## ABC transporter F family member 4 (ABCF4) in Arabidopsis thaliana

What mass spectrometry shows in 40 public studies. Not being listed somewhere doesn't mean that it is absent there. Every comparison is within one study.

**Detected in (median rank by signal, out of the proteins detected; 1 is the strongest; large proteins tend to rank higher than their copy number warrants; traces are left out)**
  shoot | no. 840 of 5200 (4 studies, 35 to 2400)
  cell suspension culture | no. 1100 of 4800 (1 study)
  mature pollen | no. 1100 of 3700 (1 study)
  cultured cells | no. 1200 of 3500 (3 studies, 980 to 2300)
  leaf epidermis (Arabidopsis thaliana with Fusarium graminearum) | no. 1300 of 3600 (1 study)
  seedling | no. 1600 of 4700 (15 studies, middle half 1300 to 2100)
  dry seed | no. 1300 of 2800 (1 study)
  seed | no. 2200 of 7800 (1 study)
  root | no. 1900 of 5700 (6 studies, 1100 to 3200)
  leaf | no. 1400 of 3200 (5 studies, 1000 to 1500)
  leaf epidermis | no. 2100 of 3700 (1 study)
  whole plant | no. 3200 of 4900 (3 studies, 1100 to 4000)

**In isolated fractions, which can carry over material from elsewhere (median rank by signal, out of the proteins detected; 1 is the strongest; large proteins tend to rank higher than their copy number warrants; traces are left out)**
  leaf, cell wall | no. 320 of 2300 (1 study)
  seed, polysomes | no. 1300 of 6400 (1 study)
  cultured cells, clathrin-coated vesicles | no. 990 of 3400 (1 study)
  cell suspension culture, soluble fraction | no. 1500 of 6000 (1 study)

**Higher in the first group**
  pNHP1 line vs wild type — leaves of 28-day-old Arabidopsis thaliana plants — 2.4× (n=3)
  gnat7 knockout vs wild type — rosette leaves of 7-week-old Arabidopsis thaliana Col-0 plants grown in short days — 1.6× (n=4)
  150 mM NaCl for 2 days vs untreated, in Col-0 — seedlings of Arabidopsis thaliana Col-0 — 1.5× (n=3)
  carbon starvation vs control with carbon, in atg8 nine-gene mutant — Arabidopsis thaliana plants — 2.4× (n=4)

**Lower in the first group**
  carbon starvation vs control with carbon — Arabidopsis thaliana Col-0 plants — 3.6× (n=4)
  nitrogen starvation vs control with nitrogen — Arabidopsis thaliana Col-0 plants — 2.5× (n=4)
  nitrogen starvation vs control with nitrogen, in atg5 knockout — Arabidopsis thaliana plants — 2.7× (n=4)
  nitrogen starvation vs control with nitrogen, in atg7 knockout — Arabidopsis thaliana plants — 2.8× (n=4)
  nitrogen starvation vs control with nitrogen, in atg8 nine-gene mutant — Arabidopsis thaliana plants — 2.2× (n=4)